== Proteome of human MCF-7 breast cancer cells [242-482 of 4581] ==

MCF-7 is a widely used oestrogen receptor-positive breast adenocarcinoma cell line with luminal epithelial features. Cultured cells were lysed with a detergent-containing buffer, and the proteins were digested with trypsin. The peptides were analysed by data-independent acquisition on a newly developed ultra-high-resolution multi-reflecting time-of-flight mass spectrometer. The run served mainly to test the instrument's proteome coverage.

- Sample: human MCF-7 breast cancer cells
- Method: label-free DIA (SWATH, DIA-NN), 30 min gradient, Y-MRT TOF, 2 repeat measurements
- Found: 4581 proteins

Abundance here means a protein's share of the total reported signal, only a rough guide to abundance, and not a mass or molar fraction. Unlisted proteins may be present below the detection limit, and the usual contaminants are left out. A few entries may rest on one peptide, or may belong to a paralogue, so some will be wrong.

{"symbol": "FUBP3", "accession": "Q96I24", "protein": "Far upstream element-binding protein 3", "share (%)": 0.066}
{"symbol": "PARK7", "accession": "Q99497", "protein": "Parkinson disease protein 7", "share (%)": 0.066}
{"symbol": "NHERF1", "accession": "O14745", "protein": "Na(+)/H(+) exchange regulatory cofactor NHE-RF1", "share (%)": 0.066}
{"symbol": "SUB1", "accession": "P53999", "protein": "Activated RNA polymerase II transcriptional coactivator p15", "share (%)": 0.066}
{"symbol": "EIF4A3", "accession": "P38919", "protein": "Eukaryotic initiation factor 4A-III", "share (%)": 0.066}
{"symbol": "SRSF9", "accession": "Q13242", "protein": "Serine/arginine-rich splicing factor 9", "share (%)": 0.066}
{"symbol": "SRSF7", "accession": "Q16629", "protein": "Serine/arginine-rich splicing factor 7", "share (%)": 0.065}
{"symbol": "IDH2", "accession": "P48735", "protein": "Isocitrate dehydrogenase [NADP], mitochondrial", "share (%)": 0.065}
{"symbol": "PCNA", "accession": "P12004", "protein": "Proliferating cell nuclear antigen", "share (%)": 0.065}
{"symbol": "DCTPP1", "accession": "Q9H773", "protein": "dCTP pyrophosphatase 1", "share (%)": 0.065}
{"symbol": "MT-CO2", "accession": "P00403", "protein": "Cytochrome c oxidase subunit 2", "share (%)": 0.064}
{"symbol": "RAB14", "accession": "P61106", "protein": "Ras-related protein Rab-14", "share (%)": 0.064}
{"symbol": "BLVRB", "accession": "P30043", "protein": "Flavin reductase (NADPH)", "share (%)": 0.064}
{"symbol": "SHMT2", "accession": "P34897", "protein": "Serine hydroxymethyltransferase, mitochondrial", "share (%)": 0.064}
{"symbol": "USO1", "accession": "O60763", "protein": "General vesicular transport factor p115", "share (%)": 0.064}
{"symbol": "DLD", "accession": "P09622", "protein": "Dihydrolipoyl dehydrogenase, mitochondrial", "share (%)": 0.064}
{"symbol": "IMPDH2", "accession": "P12268", "protein": "Inosine-5'-monophosphate dehydrogenase 2", "share (%)": 0.064}
{"symbol": "SURF4", "accession": "O15260", "protein": "Surfeit locus protein 4", "share (%)": 0.063}
{"symbol": "AHNAK", "accession": "Q09666", "protein": "Neuroblast differentiation-associated protein AHNAK", "share (%)": 0.063}
{"symbol": "UBE2I", "accession": "P63279", "protein": "SUMO-conjugating enzyme UBC9", "share (%)": 0.062}
{"symbol": "SFPQ", "accession": "P23246", "protein": "Splicing factor, proline- and glutamine-rich", "share (%)": 0.061}
{"symbol": "PFKP", "accession": "Q01813", "protein": "ATP-dependent 6-phosphofructokinase, platelet type", "share (%)": 0.061}
{"symbol": "PSMD2", "accession": "Q13200", "protein": "26S proteasome non-ATPase regulatory subunit 2", "share (%)": 0.061}
{"symbol": "SRM", "accession": "P19623", "protein": "Spermidine synthase", "share (%)": 0.061}
{"symbol": "CCT2", "accession": "P78371", "protein": "T-complex protein 1 subunit beta", "share (%)": 0.061}
{"symbol": "ALDH7A1", "accession": "P49419", "protein": "Alpha-aminoadipic semialdehyde dehydrogenase", "share (%)": 0.061}
{"symbol": "CCT3", "accession": "P49368", "protein": "T-complex protein 1 subunit gamma", "share (%)": 0.06}
{"symbol": "PFKL", "accession": "P17858", "protein": "ATP-dependent 6-phosphofructokinase, liver type", "share (%)": 0.06}
{"symbol": "TRAP1", "accession": "Q12931", "protein": "Heat shock protein 75 kDa, mitochondrial", "share (%)": 0.06}
{"symbol": "TKT", "accession": "P29401", "protein": "Transketolase", "share (%)": 0.06}
{"symbol": "FUBP1", "accession": "Q96AE4", "protein": "Far upstream element-binding protein 1", "share (%)": 0.06}
{"symbol": "EEF1B2", "accession": "P24534", "protein": "Elongation factor 1-beta", "share (%)": 0.06}
{"symbol": "PDIA4", "accession": "P13667", "protein": "Protein disulfide-isomerase A4", "share (%)": 0.059}
{"symbol": "SNRPD1", "accession": "P62314", "protein": "Small nuclear ribonucleoprotein Sm D1", "share (%)": 0.059}
{"symbol": "RPL18A", "accession": "Q02543", "protein": "Large ribosomal subunit protein eL20", "share (%)": 0.059}
{"symbol": "SAR1A", "accession": "Q9NR31", "protein": "Small COPII coat GTPase SAR1A", "share (%)": 0.059}
{"symbol": "ACAA2", "accession": "P42765", "protein": "3-ketoacyl-CoA thiolase, mitochondrial", "share (%)": 0.059}
{"symbol": "PRKCSH", "accession": "P14314", "protein": "Glucosidase 2 subunit beta", "share (%)": 0.059}
{"symbol": "RBMX", "accession": "P38159", "protein": "RNA-binding motif protein, X chromosome", "share (%)": 0.059}
{"symbol": "RPS17", "accession": "P08708", "protein": "Small ribosomal subunit protein eS17", "share (%)": 0.059}
{"symbol": "OLA1", "accession": "Q9NTK5", "protein": "Obg-like ATPase 1", "share (%)": 0.059}
{"symbol": "YWHAB", "accession": "P31946", "protein": "14-3-3 protein beta/alpha", "share (%)": 0.059}
{"symbol": "ATP1A1", "accession": "P05023", "protein": "Sodium/potassium-transporting ATPase subunit alpha-1", "share (%)": 0.058}
{"symbol": "ATP5F1C", "accession": "P36542", "protein": "ATP synthase F(1) complex subunit gamma, mitochondrial", "share (%)": 0.058}
{"symbol": "CAPZA1", "accession": "P52907", "protein": "F-actin-capping protein subunit alpha-1", "share (%)": 0.058}
{"symbol": "RPS5", "accession": "P46782", "protein": "Small ribosomal subunit protein uS7", "share (%)": 0.058}
{"symbol": "RNPS1", "accession": "Q15287", "protein": "RNA-binding protein with serine-rich domain 1", "share (%)": 0.057}
{"symbol": "RAD23B", "accession": "P54727", "protein": "UV excision repair protein RAD23 homolog B", "share (%)": 0.057}
{"symbol": "RUVBL1", "accession": "Q9Y265", "protein": "RuvB-like 1", "share (%)": 0.057}
{"symbol": "FBP2", "accession": "O00757", "protein": "Fructose-1,6-bisphosphatase isozyme 2", "share (%)": 0.057}
{"symbol": "SND1", "accession": "Q7KZF4", "protein": "Staphylococcal nuclease domain-containing protein 1", "share (%)": 0.057}
{"symbol": "RPL32", "accession": "P62910", "protein": "Large ribosomal subunit protein eL32", "share (%)": 0.057}
{"symbol": "PRDX4", "accession": "Q13162", "protein": "Peroxiredoxin-4", "share (%)": 0.057}
{"symbol": "KHSRP", "accession": "Q92945", "protein": "Far upstream element-binding protein 2", "share (%)": 0.056}
{"symbol": "RPL5", "accession": "P46777", "protein": "Large ribosomal subunit protein uL18", "share (%)": 0.056}
{"symbol": "TBCA", "accession": "O75347", "protein": "Tubulin-specific chaperone A", "share (%)": 0.056}
{"symbol": "MCM3", "accession": "P25205", "protein": "DNA replication licensing factor MCM3", "share (%)": 0.056}
{"symbol": "CCT4", "accession": "P50991", "protein": "T-complex protein 1 subunit delta", "share (%)": 0.056}
{"symbol": "AGR2", "accession": "O95994", "protein": "Anterior gradient protein 2 homolog", "share (%)": 0.056}
{"symbol": "PAICS", "accession": "P22234", "protein": "Bifunctional phosphoribosylaminoimidazole carboxylase/phosphoribosylaminoimidazole succinocarboxamide synthetase", "share (%)": 0.055}
{"symbol": "DDX3X", "accession": "O00571", "protein": "ATP-dependent RNA helicase DDX3X", "share (%)": 0.055}
{"symbol": "MCM2", "accession": "P49736", "protein": "DNA replication licensing factor MCM2", "share (%)": 0.055}
{"symbol": "PAFAH1B3", "accession": "Q15102", "protein": "Platelet-activating factor acetylhydrolase IB subunit alpha1", "share (%)": 0.055}
{"symbol": "PLEC", "accession": "Q15149", "protein": "Plectin", "share (%)": 0.055}
{"symbol": "EIF4B", "accession": "P23588", "protein": "Eukaryotic translation initiation factor 4B", "share (%)": 0.054}
{"symbol": "ISOC1", "accession": "Q96CN7", "protein": "Isochorismatase domain-containing protein 1", "share (%)": 0.054}
{"symbol": "ETFB", "accession": "P38117", "protein": "Electron transfer flavoprotein subunit beta", "share (%)": 0.054}
{"symbol": "WDR1", "accession": "O75083", "protein": "WD repeat-containing protein 1", "share (%)": 0.054}
{"symbol": "NAMPT", "accession": "P43490", "protein": "Nicotinamide phosphoribosyltransferase", "share (%)": 0.054}
{"symbol": "GNB2", "accession": "P62879", "protein": "Guanine nucleotide-binding protein G(I)/G(S)/G(T) subunit beta-2", "share (%)": 0.054}
{"symbol": "ASS1", "accession": "P00966", "protein": "Argininosuccinate synthase", "share (%)": 0.054}
{"symbol": "RPL27A", "accession": "P46776", "protein": "Large ribosomal subunit protein uL15", "share (%)": 0.054}
{"symbol": "GSTO1", "accession": "P78417", "protein": "Glutathione S-transferase omega-1", "share (%)": 0.054}
{"symbol": "CLTC", "accession": "Q00610", "protein": "Clathrin heavy chain 1", "share (%)": 0.054}
{"symbol": "PSMB2", "accession": "P49721", "protein": "Proteasome subunit beta type-2", "share (%)": 0.054}
{"symbol": "KHDRBS1", "accession": "Q07666", "protein": "KH domain-containing, RNA-binding, signal transduction-associated protein 1", "share (%)": 0.054}
{"symbol": "HNRNPL", "accession": "P14866", "protein": "Heterogeneous nuclear ribonucleoprotein L", "share (%)": 0.054}
{"symbol": "RANBP1", "accession": "P43487", "protein": "Ran-specific GTPase-activating protein", "share (%)": 0.053}
{"symbol": "ECHS1", "accession": "P30084", "protein": "Enoyl-CoA hydratase, mitochondrial", "share (%)": 0.053}
{"symbol": "MYL6", "accession": "P60660", "protein": "Myosin light polypeptide 6", "share (%)": 0.053}
{"symbol": "HSPA4", "accession": "P34932", "protein": "Heat shock 70 kDa protein 4", "share (%)": 0.052}
{"symbol": "PTPN2", "accession": "P17706", "protein": "Tyrosine-protein phosphatase non-receptor type 2", "share (%)": 0.052}
{"symbol": "TMED9", "accession": "Q9BVK6", "protein": "Transmembrane emp24 domain-containing protein 9", "share (%)": 0.052}
{"symbol": "RPL21", "accession": "P46778", "protein": "Large ribosomal subunit protein eL21", "share (%)": 0.052}
{"symbol": "UBE2V2", "accession": "Q15819", "protein": "Ubiquitin-conjugating enzyme E2 variant 2", "share (%)": 0.052}
{"symbol": "S100A16", "accession": "Q96FQ6", "protein": "Protein S100-A16", "share (%)": 0.052}
{"symbol": "ATP5MF", "accession": "P56134", "protein": "ATP synthase F(0) complex subunit f, mitochondrial", "share (%)": 0.051}
{"symbol": "PPP2CA", "accession": "P67775", "protein": "Serine/threonine-protein phosphatase 2A catalytic subunit alpha isoform", "share (%)": 0.051}
{"symbol": "UBA1", "accession": "P22314", "protein": "Ubiquitin-like modifier-activating enzyme 1", "share (%)": 0.051}
{"symbol": "CCT6A", "accession": "P40227", "protein": "T-complex protein 1 subunit zeta", "share (%)": 0.051}
{"symbol": "DUT", "accession": "P33316", "protein": "Deoxyuridine 5'-triphosphate nucleotidohydrolase, mitochondrial", "share (%)": 0.051}
{"symbol": "FEN1", "accession": "P39748", "protein": "Flap endonuclease 1", "share (%)": 0.05}
{"symbol": "SERBP1", "accession": "Q8NC51", "protein": "SERPINE1 mRNA-binding protein 1", "share (%)": 0.05}
{"symbol": "NPEPPS", "accession": "P55786", "protein": "Puromycin-sensitive aminopeptidase", "share (%)": 0.05}
{"symbol": "SF3B1", "accession": "O75533", "protein": "Splicing factor 3B subunit 1", "share (%)": 0.05}
{"symbol": "RHOC", "accession": "P08134", "protein": "Rho-related GTP-binding protein RhoC", "share (%)": 0.05}
{"symbol": "RPL10A", "accession": "P62906", "protein": "Large ribosomal subunit protein uL1", "share (%)": 0.05}
{"symbol": "ERP29", "accession": "P30040", "protein": "Endoplasmic reticulum resident protein 29", "share (%)": 0.05}
{"symbol": "FKBP10", "accession": "Q96AY3", "protein": "Peptidyl-prolyl cis-trans isomerase FKBP10", "share (%)": 0.05}
{"symbol": "GOT2", "accession": "P00505", "protein": "Aspartate aminotransferase, mitochondrial", "share (%)": 0.05}
{"symbol": "PSMA4", "accession": "P25789", "protein": "Proteasome subunit alpha type-4", "share (%)": 0.05}
{"symbol": "MCM7", "accession": "P33993", "protein": "DNA replication licensing factor MCM7", "share (%)": 0.05}
{"symbol": "FLNB", "accession": "O75369", "protein": "Filamin-B", "share (%)": 0.05}
{"symbol": "CBX3", "accession": "Q13185", "protein": "Chromobox protein homolog 3", "share (%)": 0.049}
{"symbol": "HNRNPR", "accession": "O43390", "protein": "Heterogeneous nuclear ribonucleoprotein R", "share (%)": 0.049}
{"symbol": "HNRNPDL", "accession": "O14979", "protein": "Heterogeneous nuclear ribonucleoprotein D-like", "share (%)": 0.049}
{"symbol": "GLRX3", "accession": "O76003", "protein": "Glutaredoxin-3", "share (%)": 0.049}
{"symbol": "ACLY", "accession": "P53396", "protein": "ATP-citrate synthase", "share (%)": 0.049}
{"symbol": "EIF3B", "accession": "P55884", "protein": "Eukaryotic translation initiation factor 3 subunit B", "share (%)": 0.049}
{"symbol": "SLIRP", "accession": "Q9GZT3", "protein": "SRA stem-loop-interacting RNA-binding protein, mitochondrial", "share (%)": 0.048}
{"symbol": "FLNA", "accession": "P21333", "protein": "Filamin-A", "share (%)": 0.048}
{"symbol": "PPP2R1A", "accession": "P30153", "protein": "Serine/threonine-protein phosphatase 2A 65 kDa regulatory subunit A alpha isoform", "share (%)": 0.048}
{"symbol": "ARPC4", "accession": "P59998", "protein": "Actin-related protein 2/3 complex subunit 4", "share (%)": 0.048}
{"symbol": "PSMB1", "accession": "P20618", "protein": "Proteasome subunit beta type-1", "share (%)": 0.048}
{"symbol": "RAB33B", "accession": "Q9H082", "protein": "Ras-related protein Rab-33B", "share (%)": 0.048}
{"symbol": "TMED10", "accession": "P49755", "protein": "Transmembrane emp24 domain-containing protein 10", "share (%)": 0.047}
{"symbol": "RPS27", "accession": "P42677", "protein": "Small ribosomal subunit protein eS27", "share (%)": 0.047}
{"symbol": "U2AF2", "accession": "P26368", "protein": "Splicing factor U2AF 65 kDa subunit", "share (%)": 0.047}
{"symbol": "EZR", "accession": "P15311", "protein": "Ezrin", "share (%)": 0.047}
{"symbol": "SNRPD2", "accession": "P62316", "protein": "Small nuclear ribonucleoprotein Sm D2", "share (%)": 0.046}
{"symbol": "REEP5", "accession": "Q00765", "protein": "Receptor expression-enhancing protein 5", "share (%)": 0.046}
{"symbol": "PSMA6", "accession": "P60900", "protein": "Proteasome subunit alpha type-6", "share (%)": 0.046}
{"symbol": "PGD", "accession": "P52209", "protein": "6-phosphogluconate dehydrogenase, decarboxylating", "share (%)": 0.046}
{"symbol": "CCT5", "accession": "P48643", "protein": "T-complex protein 1 subunit epsilon", "share (%)": 0.046}
{"symbol": "CAP1", "accession": "Q01518", "protein": "Adenylyl cyclase-associated protein 1", "share (%)": 0.046}
{"symbol": "ANXA5", "accession": "P08758", "protein": "Annexin A5", "share (%)": 0.045}
{"symbol": "ATP5PD", "accession": "O75947", "protein": "ATP synthase peripheral stalk subunit d, mitochondrial", "share (%)": 0.045}
{"symbol": "ELAVL1", "accession": "Q15717", "protein": "ELAV-like protein 1", "share (%)": 0.045}
{"symbol": "RPL10", "accession": "P27635", "protein": "Large ribosomal subunit protein uL16", "share (%)": 0.045}
{"symbol": "PSMA1", "accession": "P25786", "protein": "Proteasome subunit alpha type-1", "share (%)": 0.045}
{"symbol": "GMPS", "accession": "P49915", "protein": "GMP synthase [glutamine-hydrolyzing]", "share (%)": 0.045}
{"symbol": "RBM3", "accession": "P98179", "protein": "RNA-binding protein 3", "share (%)": 0.045}
{"symbol": "MYH9", "accession": "P35579", "protein": "Myosin-9", "share (%)": 0.045}
{"symbol": "MCM5", "accession": "P33992", "protein": "DNA replication licensing factor MCM5", "share (%)": 0.045}
{"symbol": "COMT", "accession": "P21964", "protein": "Catechol O-methyltransferase", "share (%)": 0.044}
{"symbol": "SF3B2", "accession": "Q13435", "protein": "Splicing factor 3B subunit 2", "share (%)": 0.044}
{"symbol": "LGALS1", "accession": "P09382", "protein": "Galectin-1", "share (%)": 0.044}
{"symbol": "SF3B3", "accession": "Q15393", "protein": "Splicing factor 3B subunit 3", "share (%)": 0.044}
{"symbol": "PARP1", "accession": "P09874", "protein": "Poly [ADP-ribose] polymerase 1", "share (%)": 0.044}
{"symbol": "ATP5ME", "accession": "P56385", "protein": "ATP synthase F(0) complex subunit e, mitochondrial", "share (%)": 0.044}
{"symbol": "HSD17B4", "accession": "P51659", "protein": "Peroxisomal multifunctional enzyme type 2", "share (%)": 0.044}
{"symbol": "DCXR", "accession": "Q7Z4W1", "protein": "L-xylulose reductase", "share (%)": 0.044}
{"symbol": "NQO1", "accession": "P15559", "protein": "NAD(P)H dehydrogenase [quinone] 1", "share (%)": 0.044}
{"symbol": "RPN1", "accession": "P04843", "protein": "Dolichyl-diphosphooligosaccharide--protein glycosyltransferase subunit 1", "share (%)": 0.044}
{"symbol": "NONO", "accession": "Q15233", "protein": "Non-POU domain-containing octamer-binding protein", "share (%)": 0.044}
{"symbol": "SSRP1", "accession": "Q08945", "protein": "FACT complex subunit SSRP1", "share (%)": 0.043}
{"symbol": "HDAC1", "accession": "Q13547", "protein": "Histone deacetylase 1", "share (%)": 0.043}
{"symbol": "LRPPRC", "accession": "P42704", "protein": "Leucine-rich PPR motif-containing protein, mitochondrial", "share (%)": 0.043}
{"symbol": "RPS24", "accession": "P62847", "protein": "Small ribosomal subunit protein eS24", "share (%)": 0.043}
{"symbol": "HMGB2", "accession": "P26583", "protein": "High mobility group protein B2", "share (%)": 0.043}
{"symbol": "RPL35A", "accession": "P18077", "protein": "Large ribosomal subunit protein eL33", "share (%)": 0.043}
{"symbol": "PA2G4", "accession": "Q9UQ80", "protein": "Proliferation-associated protein 2G4", "share (%)": 0.043}
{"symbol": "PYCR1", "accession": "P32322", "protein": "Pyrroline-5-carboxylate reductase 1, mitochondrial", "share (%)": 0.043}
{"symbol": "NIPSNAP1", "accession": "Q9BPW8", "protein": "Protein NipSnap homolog 1", "share (%)": 0.042}
{"symbol": "PPA2", "accession": "Q9H2U2", "protein": "Inorganic pyrophosphatase 2, mitochondrial", "share (%)": 0.042}
{"symbol": "RPS11", "accession": "P62280", "protein": "Small ribosomal subunit protein uS17", "share (%)": 0.042}
{"symbol": "PSMA5", "accession": "P28066", "protein": "Proteasome subunit alpha type-5", "share (%)": 0.042}
{"symbol": "YWHAQ", "accession": "P27348", "protein": "14-3-3 protein theta", "share (%)": 0.042}
{"symbol": "GLUD1", "accession": "P00367", "protein": "Glutamate dehydrogenase 1, mitochondrial", "share (%)": 0.042}
{"symbol": "NAP1L1", "accession": "P55209", "protein": "Nucleosome assembly protein 1-like 1", "share (%)": 0.042}
{"symbol": "RRM2", "accession": "P31350", "protein": "Ribonucleoside-diphosphate reductase subunit M2", "share (%)": 0.042}
{"symbol": "SLC25A6", "accession": "P12236", "protein": "ADP/ATP translocase 3", "share (%)": 0.042}
{"symbol": "HMGB3", "accession": "O15347", "protein": "High mobility group protein B3", "share (%)": 0.041}
{"symbol": "UBE2V1", "accession": "Q13404", "protein": "Ubiquitin-conjugating enzyme E2 variant 1", "share (%)": 0.041}
{"symbol": "PSMB6", "accession": "P28072", "protein": "Proteasome subunit beta type-6", "share (%)": 0.041}
{"symbol": "PSMB7", "accession": "Q99436", "protein": "Proteasome subunit beta type-7", "share (%)": 0.041}
{"symbol": "ST13", "accession": "P50502", "protein": "Hsc70-interacting protein", "share (%)": 0.041}
{"symbol": "CALM1/CALM2/CALM3", "accession": "P0DP23", "protein": "Calmodulin-1", "share (%)": 0.041}
{"symbol": "TCP1", "accession": "P17987", "protein": "T-complex protein 1 subunit alpha", "share (%)": 0.041}
{"symbol": "SYPL1", "accession": "Q16563", "protein": "Synaptophysin-like protein 1", "share (%)": 0.041}
{"symbol": "RAC1", "accession": "P63000", "protein": "Ras-related C3 botulinum toxin substrate 1", "share (%)": 0.041}
{"symbol": "SNRNP70", "accession": "P08621", "protein": "U1 small nuclear ribonucleoprotein 70 kDa", "share (%)": 0.04}
{"symbol": "GTF2I", "accession": "P78347", "protein": "General transcription factor II-I", "share (%)": 0.04}
{"symbol": "PTGES3", "accession": "Q15185", "protein": "Prostaglandin E synthase 3", "share (%)": 0.04}
{"symbol": "CACYBP", "accession": "Q9HB71", "protein": "Calcyclin-binding protein", "share (%)": 0.04}
{"symbol": "VAPA", "accession": "Q9P0L0", "protein": "Vesicle-associated membrane protein-associated protein A", "share (%)": 0.04}
{"symbol": "CTTN", "accession": "Q14247", "protein": "Src substrate cortactin", "share (%)": 0.04}
{"symbol": "TMEM109", "accession": "Q9BVC6", "protein": "Voltage-gated monoatomic cation channel TMEM109", "share (%)": 0.04}
{"symbol": "HADHA", "accession": "P40939", "protein": "Trifunctional enzyme subunit alpha, mitochondrial", "share (%)": 0.039}
{"symbol": "PSMC1", "accession": "P62191", "protein": "26S proteasome regulatory subunit 4", "share (%)": 0.039}
{"symbol": "LMAN2", "accession": "Q12907", "protein": "Vesicular integral-membrane protein VIP36", "share (%)": 0.039}
{"symbol": "RUVBL2", "accession": "Q9Y230", "protein": "RuvB-like 2", "share (%)": 0.039}
{"symbol": "PSME1", "accession": "Q06323", "protein": "Proteasome activator complex subunit 1", "share (%)": 0.039}
{"symbol": "STRBP", "accession": "Q96SI9", "protein": "Spermatid perinuclear RNA-binding protein", "share (%)": 0.039}
{"symbol": "SELENBP1", "accession": "Q13228", "protein": "Methanethiol oxidase", "share (%)": 0.039}
{"symbol": "DARS1", "accession": "P14868", "protein": "Aspartate--tRNA ligase, cytoplasmic", "share (%)": 0.039}
{"symbol": "TRIM25", "accession": "Q14258", "protein": "E3 ubiquitin/ISG15 ligase TRIM25", "share (%)": 0.039}
{"symbol": "BANF1", "accession": "O75531", "protein": "Barrier-to-autointegration factor", "share (%)": 0.039}
{"symbol": "FKBP1A", "accession": "P62942", "protein": "Peptidyl-prolyl cis-trans isomerase FKBP1A", "share (%)": 0.039}
{"symbol": "SARNP", "accession": "P82979", "protein": "SAP domain-containing ribonucleoprotein", "share (%)": 0.038}
{"symbol": "BOLA2", "accession": "Q9H3K6", "protein": "BolA-like protein 2", "share (%)": 0.038}
{"symbol": "CBR1", "accession": "P16152", "protein": "Carbonyl reductase [NADPH] 1", "share (%)": 0.038}
{"symbol": "HNRNPF", "accession": "P52597", "protein": "Heterogeneous nuclear ribonucleoprotein F", "share (%)": 0.038}
{"symbol": "ARPC3", "accession": "O15145", "protein": "Actin-related protein 2/3 complex subunit 3", "share (%)": 0.038}
{"symbol": "RAB2A", "accession": "P61019", "protein": "Ras-related protein Rab-2A", "share (%)": 0.038}
{"symbol": "CDC37", "accession": "Q16543", "protein": "Hsp90 co-chaperone Cdc37", "share (%)": 0.038}
{"symbol": "MCM6", "accession": "Q14566", "protein": "DNA replication licensing factor MCM6", "share (%)": 0.038}
{"symbol": "SRP14", "accession": "P37108", "protein": "Signal recognition particle 14 kDa protein", "share (%)": 0.038}
{"symbol": "CIRBP", "accession": "Q14011", "protein": "Cold-inducible RNA-binding protein", "share (%)": 0.038}
{"symbol": "SUMO2", "accession": "P61956", "protein": "Small ubiquitin-related modifier 2", "share (%)": 0.038}
{"symbol": "DNPH1", "accession": "O43598", "protein": "5-hydroxymethyl-dUMP N-hydrolase", "share (%)": 0.038}
{"symbol": "TMEM205", "accession": "Q6UW68", "protein": "Transmembrane protein 205", "share (%)": 0.038}
{"symbol": "HNRNPA0", "accession": "Q13151", "protein": "Heterogeneous nuclear ribonucleoprotein A0", "share (%)": 0.038}
{"symbol": "HSD17B10", "accession": "Q99714", "protein": "3-hydroxyacyl-CoA dehydrogenase type-2", "share (%)": 0.037}
{"symbol": "EIF4G1", "accession": "Q04637", "protein": "Eukaryotic translation initiation factor 4 gamma 1", "share (%)": 0.037}
{"symbol": "HK1", "accession": "P19367", "protein": "Hexokinase-1", "share (%)": 0.037}
{"symbol": "ALDH18A1", "accession": "P54886", "protein": "Delta-1-pyrroline-5-carboxylate synthase", "share (%)": 0.037}
{"symbol": "NUMA1", "accession": "Q14980", "protein": "Nuclear mitotic apparatus protein 1", "share (%)": 0.037}
{"symbol": "DDX54", "accession": "Q8TDD1", "protein": "ATP-dependent RNA helicase DDX54", "share (%)": 0.037}
{"symbol": "ASNS", "accession": "P08243", "protein": "Asparagine synthetase [glutamine-hydrolyzing]", "share (%)": 0.037}
{"symbol": "SNRPGP15/SNRPG", "accession": "A8MWD9", "protein": "Putative small nuclear ribonucleoprotein G-like protein 15", "share (%)": 0.037}
{"symbol": "TOP1", "accession": "P11387", "protein": "DNA topoisomerase 1", "share (%)": 0.037}
{"symbol": "CCT7", "accession": "Q99832", "protein": "T-complex protein 1 subunit eta", "share (%)": 0.037}
{"symbol": "IPO4", "accession": "Q8TEX9", "protein": "Importin-4", "share (%)": 0.037}
{"symbol": "ARPC2", "accession": "O15144", "protein": "Actin-related protein 2/3 complex subunit 2", "share (%)": 0.037}
{"symbol": "RARS1", "accession": "P54136", "protein": "Arginine--tRNA ligase, cytoplasmic", "share (%)": 0.037}
{"symbol": "MYL12B/MYL12A", "accession": "O14950", "protein": "Myosin regulatory light chain 12B", "share (%)": 0.036}
{"symbol": "SLC25A1", "accession": "P53007", "protein": "Tricarboxylate transport protein, mitochondrial", "share (%)": 0.036}
{"symbol": "COPB1", "accession": "P53618", "protein": "Coatomer subunit beta", "share (%)": 0.036}
{"symbol": "RAB10", "accession": "P61026", "protein": "Ras-related protein Rab-10", "share (%)": 0.036}
{"symbol": "RPS15", "accession": "P62841", "protein": "Small ribosomal subunit protein uS19", "share (%)": 0.036}
{"symbol": "MCM4", "accession": "P33991", "protein": "DNA replication licensing factor MCM4", "share (%)": 0.036}
{"symbol": "USP5", "accession": "P45974", "protein": "Ubiquitin carboxyl-terminal hydrolase 5", "share (%)": 0.036}
{"symbol": "RPS23", "accession": "P62266", "protein": "Small ribosomal subunit protein uS12", "share (%)": 0.036}
{"symbol": "EDF1", "accession": "O60869", "protein": "Endothelial differentiation-related factor 1", "share (%)": 0.036}
{"symbol": "RNH1", "accession": "P13489", "protein": "Ribonuclease inhibitor", "share (%)": 0.035}
{"symbol": "RAB3D", "accession": "O95716", "protein": "Ras-related protein Rab-3D", "share (%)": 0.035}
{"symbol": "UQCRFS1", "accession": "P47985", "protein": "Cytochrome b-c1 complex subunit Rieske, mitochondrial", "share (%)": 0.035}
{"symbol": "SSB", "accession": "P05455", "protein": "Lupus La protein", "share (%)": 0.035}
{"symbol": "CDK1", "accession": "P06493", "protein": "Cyclin-dependent kinase 1", "share (%)": 0.035}
{"symbol": "UBE2D3/UBE2D2", "accession": "P61077", "protein": "Ubiquitin-conjugating enzyme E2 D3", "share (%)": 0.035}
{"symbol": "RPN2", "accession": "P04844", "protein": "Dolichyl-diphosphooligosaccharide--protein glycosyltransferase subunit 2", "share (%)": 0.035}
{"symbol": "IARS1", "accession": "P41252", "protein": "Isoleucine--tRNA ligase, cytoplasmic", "share (%)": 0.035}
{"symbol": "UBQLN4", "accession": "Q9NRR5", "protein": "Ubiquilin-4", "share (%)": 0.035}
{"symbol": "SF3A1", "accession": "Q15459", "protein": "Splicing factor 3A subunit 1", "share (%)": 0.035}
{"symbol": "HNRNPH2", "accession": "P55795", "protein": "Heterogeneous nuclear ribonucleoprotein H2", "share (%)": 0.035}
{"symbol": "SARS1", "accession": "P49591", "protein": "Serine--tRNA ligase, cytoplasmic", "share (%)": 0.035}
{"symbol": "H1-10", "accession": "Q92522", "protein": "Histone H1.10", "share (%)": 0.035}
{"symbol": "TPT1", "accession": "P13693", "protein": "Translationally-controlled tumor protein", "share (%)": 0.035}
{"symbol": "PTPA", "accession": "Q15257", "protein": "Serine/threonine-protein phosphatase 2A activator", "share (%)": 0.035}
{"symbol": "FXR1", "accession": "P51114", "protein": "RNA-binding protein FXR1", "share (%)": 0.035}